TJP1 Tight junction protein 1, Chlorocebus sabaeus

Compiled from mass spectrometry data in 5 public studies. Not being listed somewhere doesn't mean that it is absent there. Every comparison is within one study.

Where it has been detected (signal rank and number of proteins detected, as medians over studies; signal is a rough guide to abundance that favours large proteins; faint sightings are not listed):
- Vero E6 cells; rank 490 of 5100 (2 studies, 380 to 600)
- Vero E6 cells (Chlorocebus sabaeus with Severe acute respiratory syndrome coronavirus 2); rank 550 of 4300 (4 studies, 350 to 730)
- COS-7 cells; rank 910 of 7900 (1 study)